## MED26 (Mediator of RNA polymerase II transcription subunit 26), Homo sapiens [O95402]

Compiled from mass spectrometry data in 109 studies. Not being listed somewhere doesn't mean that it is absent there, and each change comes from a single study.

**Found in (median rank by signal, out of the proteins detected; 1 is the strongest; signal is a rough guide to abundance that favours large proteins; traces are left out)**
- D283 Med cells: no. 3000 of 9600 (1 study)
- Flp-In T-REx 293 cells: no. 3400 of 8300 (1 study)
- HAP1 cells: no. 3500 of 8600 (3 studies, 3500 to 5900)
- HEK293 cells: no. 3500 of 7700 (9 studies, middle half 2700 to 5300)
- OV231 cells: no. 3600 of 7200 (1 study)
- SUM159PT cells: no. 3500 of 6400 (1 study)
- HaCaT cells (Homo sapiens with Human alphaherpesvirus 1): no. 3600 of 6600 (1 study)
- RC-K8 cells: no. 4000 of 7800 (1 study)
- EGI-1 cells: no. 3600 of 5800 (1 study)
- breast tumor: no. 3400 of 4900 (1 study)
- A375 cells: no. 4200 of 7400 (2 studies, 2900 to 5500)
- JJN-3 cells: no. 4600 of 8400 (1 study)
- HEK293T cells: no. 4500 of 8000 (6 studies, 2800 to 6400)
- 1321N1 cells: no. 5200 of 11000 (1 study)
- OV81.2 cells: no. 4300 of 7200 (1 study)
- OVCAR-3 cells: no. 4300 of 7300 (1 study)
- K562 cells: no. 4500 of 7700 (5 studies, 3000 to 5300)
- Merkel cell carcinoma xenograft tumor (Homo sapiens with Mus musculus): no. 5300 of 11000 (1 study)
- HaCaT cells: no. 4200 of 6600 (1 study)
- NCI-H929 cells: no. 4800 of 8500 (1 study)
- cancer cell lines: no. 4500 of 7300 (1 study)
- HCT116 cells: no. 5500 of 11000 (1 study)
- lymphoma cell lines: no. 5000 of 9100 (1 study)
- SK-MEL-28 cells: no. 5500 of 11000 (1 study)
- fibroblasts (Homo sapiens with Human betaherpesvirus 5): no. 4500 of 6900 (1 study)
- HepG2 cells: no. 4600 of 7200 (1 study)
- OCI-Ly1 cells: no. 4900 of 7900 (1 study)
- colon organoids: no. 4600 of 6800 (1 study)
- CD4+ T cells: no. 4800 of 7700 (1 study)
- BT-20 cells: no. 5000 of 8100 (1 study)
- MM.1S cells: no. 5100 of 8300 (1 study)
- Ishikawa cells: no. 4600 of 6800 (1 study)
- induced pluripotent stem cells: no. 4600 of 6700 (3 studies, 4300 to 4800)
- U2OS cells: no. 5100 of 8000 (1 study)
- MEL202 R625G-DEG cells: no. 5100 of 7900 (1 study)
- T-ALL cells: no. 5100 of 7500 (1 study)
- Jurkat cells: no. 5400 of 8400 (2 studies, 4600 to 6200)
- MDA-MB-231 cells: no. 5400 of 8500 (4 studies, 3800 to 6100)
- PC-3 cells: no. 5200 of 7700 (2 studies, 4400 to 6000)
- HFFF-TERT fibroblasts (Homo sapiens with Human betaherpesvirus 5): no. 5200 of 7800 (1 study)
- BE(2)-C cells: no. 5100 of 7400 (1 study)
- prostate cancer cells: no. 5900 of 9600 (1 study)
- Mast97 cells: no. 5600 of 8700 (1 study)
- SW480 cells: no. 5300 of 7900 (1 study)
- KYSE-270 cells: no. 5500 of 8300 (1 study)
- MDA-MB-468 cells: no. 6300 of 11000 (1 study)
- MD55A3 cells: no. 5300 of 7700 (1 study)
- MAST109 cells: no. 5800 of 8700 (1 study)
- Huh7 cells: no. 6200 of 9800 (3 studies, 4700 to 6600)
- LP-1 cells: no. 5700 of 8100 (1 study)
- SH-SY5Y cells: no. 6000 of 9000 (2 studies, 5600 to 6300)
- HT-1080 cells: no. 5900 of 8900 (1 study)
- KCNR cells: no. 5900 of 8700 (1 study)
- LNCaP cells: no. 6100 of 8800 (1 study)
- MCF7 cells: no. 6200 of 8900 (1 study)
- LS180 cells: no. 7500 of 11000 (1 study)

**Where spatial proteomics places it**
- nucleus: U2OS cells, NCI-H727 cells, HEK293 cells

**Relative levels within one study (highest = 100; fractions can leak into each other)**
- haematopoietic and lymphoid cancer cell lines 100, prostate cancer cell lines 83, bone cancer cell lines 80, upper aerodigestive tract cancer cell lines 75, down to thyroid cancer cells 24

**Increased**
- EBV infection (2 days) vs uninfected — primary B cells isolated from human peripheral blood and cultured — 1.5x (n=3)
- EBV infection (4 days) vs uninfected — primary B cells isolated from human peripheral blood and cultured — 1.4x (n=3)
- FBL knockdown vs scrambled control, 48 h — cultured human cells — 1.3x (n=3)
- FBL knockdown vs scrambled control, 96 h — cultured human cells — 1.3x (n=3)
- invasive carcinoma vs FOXJ1-negative epithelium — laser-microdissected epithelial cells from human fallopian tube lesions and high-grade serous carcinoma — 1.9x (n=6)
- hypoxia (1% O2, 1 week) vs normoxia (21% O2) — human HEK293 wild-type cells — 1.8x (n=3)
- elesclomol with CuCl2 vs vehicle (DMSO) — human HT-1080 fibrosarcoma cells — 1.3x (n=3)
- day 7 of differentiation vs day 0 iPSCs — human Ff-I01 iPSCs differentiated into hepatocyte-like cells in 2D culture — 2x (n=3)
- day 9 of differentiation vs day 0 iPSCs — human Ff-I01 iPSCs differentiated into hepatocyte-like cells in 2D culture — 1.6x (n=3)
- day 11 of differentiation vs day 0 iPSCs — human Ff-I01 iPSCs differentiated into hepatocyte-like cells in 2D culture — 1.7x (n=3)
- day 13 of differentiation vs day 0 iPSCs — human Ff-I01 iPSCs differentiated into hepatocyte-like cells in 2D culture — 1.5x (n=3)
- chronic BRAF-inhibitor resistant vs parental, both DMSO-treated — human K029A melanoma cells — 1.9x (n=3)
- tamoxifen-resistant (TAMR) vs parental, both serum-starved and unstimulated — human MCF7 breast cancer cells — 2.1x (n=3)
- WEHI-092 (10 µM, 24 h) vs DMSO — human MiaPaCa-2 pancreatic cancer cells — 1.6x (n=5)

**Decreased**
- cortical organoids (IDMA medium) vs undifferentiated iPSCs — 10-week cortical organoids differentiated from human induced pluripotent stem cells vs human induced pluripotent stem cells (UCLiOO017-A-1 line) — quantified only in iPSC (n=3)
- chronic heat stress 39 °C for 4 days vs 37 °C, Hsp90β knockout — human HEK293T cells — 1.5x (n=3)
- Torin2 (24 h) vs DMSO — human HMC3 microglial cells — 1.6x (n=3)
- serum starvation (0.01% FBS, 1 day) vs complete medium — proliferative early-passage human IMR90 lung fibroblasts — 1.6x (n=3)
- day 7 of neuronal induction vs undifferentiated iPSCs — human iPSC-derived cells carrying doxycycline-inducible NGN2, cultured feeder-free — quantified only in iPSC (n=3)
- day 14 of neuronal induction vs undifferentiated iPSCs — human iPSC-derived cells carrying doxycycline-inducible NGN2, cultured feeder-free — quantified only in iPSC (n=3)
- day 17 of differentiation vs day 0 — human induced pluripotent stem cells differentiated into keratinocytes in culture — 1.7x (n=5)
- day 7 of neuronal differentiation vs undifferentiated iPSCs — human KOLF2.1J iPSCs differentiated into neurons in culture — 1.9x (n=5)
- day 10 of neuronal differentiation vs undifferentiated iPSCs — human KOLF2.1J iPSCs differentiated into neurons in culture — 2.5x (n=5)
- palbociclib (7 days) vs DMSO, in serum-containing medium — human MDA-MB-231 breast cancer cells — 1.3x (n=2)
- IFN-γ (48 h) vs no IFN-γ, both with PTP4A1 siRNA — human NCI-H1944 lung adenocarcinoma cells — 1.4x (n=3)
- wheldone (1 µM, 24 h) vs DMSO — human OV231 ovarian cancer cells — 2.9x (n=3)
- day 8 vs day 0 of neuronal induction, 2D culture — human ReNcell neural stem cells differentiated into neurons — 1.8x (n=2)
- day 8 vs day 0 of neuronal induction, 3D culture — human ReNcell neural stem cells differentiated into neurons — 1.4x (n=2)
- day 18 vs day 0 of neuronal induction, 3D culture — human ReNcell neural stem cells differentiated into neurons — 1.8x (n=2)
- temozolomide for 13 days vs untreated — human U251 glioblastoma cells under continuous temozolomide treatment — 1.5x (n=5)
- H2O2 (20 min) vs untreated — chromatin fraction of human U2OS cells — 1.9x (n=4)

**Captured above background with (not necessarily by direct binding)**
- BRD9-TurboID vs mCherry-TurboID control — streptavidin pull-downs of biotinylated proteins from human A549 cells expressing BRD9-TurboID vs streptavidin pull-downs of biotinylated proteins from human A549 cells expressing mCherry-TurboID — quantified only in BRD9 untreated (n=3)
- GFP-RPB1 pull-down vs blocked beads, UV-irradiated wild-type cells — GFP-Trap pull-downs from human cells expressing GFP-RPB1 — 11x (n=4)
- PLK1-3HA pull-down vs control pull-down — anti-HA pull-downs from human cultured cells arrested in mitosis with nocodazole and treated with BI-2536 — quantified only in PLK1-3HA (n=6)
- BirA*-GR pull-down vs BirA* alone, both with dexamethasone — BioID streptavidin pull-downs of BirA*-GR from human Flp-In T-REx 293 cells vs streptavidin pull-downs of BirA* control from human Flp-In T-REx 293 cells — quantified only in GR Dex (n=2)
- full-length RNPS1-TurboID vs NLS-TurboID control — streptavidin pull-downs of biotinylated proteins from human HEK293 Flp-In T-REx cells expressing FLAG-TurboID constructs — quantified only in RNPS1 full-length (n=4)
- RNPS1 C-terminal deletion-TurboID vs NLS-TurboID control — streptavidin pull-downs of biotinylated proteins from human HEK293 Flp-In T-REx cells expressing FLAG-TurboID constructs — quantified only in RNPS1 DelC (n=4)
- TurboID-NUDT5 vs TurboID-GFP — streptavidin pull-downs from human HEK293 Flp-In cells expressing doxycycline-induced TurboID-NUDT5, grown with adenosine and biotin vs streptavidin pull-downs from human HEK293 Flp-In cells expressing doxycycline-induced TurboID-GFP, grown with adenosine and biotin — 3.5x (n=3)
- BioID-Myc-EYA4 pull-down vs BioID-Myc alone — streptavidin pull-downs of biotinylated proteins from human HEK293T cells expressing BioID-Myc constructs — 2.6x (n=4)
- Flag-YTHDC1 pull-down vs empty vector pull-down — anti-FLAG pull-downs from human HEK293T cells — quantified only in YTHDC1 WT (n=3)
- CXXC1 pull-down vs IgG control — anti-IgG, anti-CXXC1 and anti-SETD1 immunoprecipitations from human multiple myeloma cells — quantified only in CXXC1 IP (n=4)
- TurboID-PML wild type vs TurboID alone — streptavidin pull-downs from human U2OS cell lines stably expressing TurboID constructs — quantified only in PML WT (n=3)
- TurboID-PML 3MAS mutant vs TurboID alone — streptavidin pull-downs from human U2OS cell lines stably expressing TurboID constructs — quantified only in PML 3MAS (n=3)
- HA-RPB3 pull-down vs untagged control pull-down — anti-HA pull-downs of the chromatin fraction from human U2OS SPT6-AID cells — quantified only in HA-RPB3 control (n=3)
- TurboID-Δ133p53α pull-down vs TurboID alone — streptavidin pull-downs from human U2OS Flp-In T-REx cells expressing TurboID fusions, induced with tetracycline for 24 h — 2.8x (n=3)
- TurboID-Δ133p53β pull-down vs TurboID alone — streptavidin pull-downs from human U2OS Flp-In T-REx cells expressing TurboID fusions, induced with tetracycline for 24 h — 2.3x (n=3)

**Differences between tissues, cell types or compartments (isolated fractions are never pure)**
- nuclear vs cytoplasmic fraction, mock-infected — Homo sapiens foreskin fibroblasts — quantified only in Nucleus mock (n=3)

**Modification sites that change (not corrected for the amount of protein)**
- S283 phosphorylation (O95402): SCF (30 min) vs untreated — human skin-derived mast cells cultured from skin — 4x higher (n=3)
- S283 phosphorylation (O95402): SCF (30 min) vs untreated — human skin-derived mast cells cultured from foreskin tissue — 4x higher (n=3)
- S289 phosphorylation (O95402): 30 min anti-IgM stimulation vs unstimulated, both with DMSO solvent — human BL-2 Burkitt lymphoma cells — 1.8x lower (n=2)
- S301 phosphorylation (O95402): 10% serum (10 min) vs untreated — human cardiac myocytes (HCM) in culture — 29x higher (n=4)
- S314 phosphorylation (O95402): 10% serum (10 min) vs untreated — human cardiac myocytes (HCM) in culture — 2x lower (n=4)
- S314 phosphorylation (O95402): cisplatin for 24 h vs untreated, V5-CT45 cells — human OVCAR5 ovarian cancer cells — 2.1x higher (n=4)
- S314 phosphorylation (O95402): DYRK1B-SFB overexpression (doxycycline, 36 h) vs DYRK1B control line — human RPE1 epithelial cells — 1.5x lower (n=2)
- S322 phosphorylation (O95402): 10% serum (10 min) vs untreated — human DLD-1 cells — 53x higher (n=4)
- S361 phosphorylation (O95402): HBSS starvation (1 h) vs fed DMEM — human A549 cells — 1.8x lower (n=6)
- S361 phosphorylation (O95402): MRTX1257 (24 h) vs DMSO — human MIA PaCa-2 pancreatic cancer cells — 1.3x lower (n=4)
- S373 phosphorylation (O95402): MRTX1257 (24 h) vs DMSO — human MIA PaCa-2 pancreatic cancer cells — 1.4x lower (n=4)
- S447 phosphorylation (O95402): 2 µM rosiglitazone vs solvent control — differentiated human SGBS adipocytes at day 12 — 1.7x higher (n=4)
- S470 phosphorylation (O95402): 10% serum (10 min) vs untreated — human BT-474 cells — 2.8x higher (n=4)
- S470 phosphorylation (O95402): 10% serum (10 min) vs untreated — human cardiac myocytes (HCM) in culture — 4.6x higher (n=4)
- S470 phosphorylation (O95402): 10% serum (10 min) vs untreated — human DLD-1 cells — 4.5x higher (n=4)
- S470 phosphorylation (O95402): okadaic acid vs untreated — human retinal pigment epithelial cells — 1.7x higher (n=3)
- S481 phosphorylation (O95402): 10% serum (10 min) vs untreated — human HaCaT cells — 5.6x lower (n=4)
- S7 phosphorylation (O95402): cisplatin for 24 h vs untreated, V5-CT45 cells — human OVCAR5 ovarian cancer cells — 2.1x lower (n=4)
- T310 phosphorylation (O95402): additional 10% serum (10 min) vs untreated — human SU-DHL-4 cells — 200x lower (n=4)
- T323 phosphorylation (O95402): 10% serum (10 min) vs untreated — human cardiac myocytes (HCM) in culture — 180x lower (n=4)
- T323 phosphorylation (O95402): 10% serum (10 min) vs untreated — human DLD-1 cells — 91x higher (n=4)
- T426 phosphorylation (O95402): 30 min anti-IgM stimulation vs unstimulated, both with DMSO solvent — human BL-2 Burkitt lymphoma cells — 3.6x higher (n=2)
- T426 phosphorylation (O95402): 10% serum (10 min) vs untreated — human cardiac myocytes (HCM) in culture — 10x higher (n=4)
- T504 phosphorylation (O95402): 10% serum (10 min) vs untreated — human cardiac myocytes (HCM) in culture — 2.8x higher (n=4)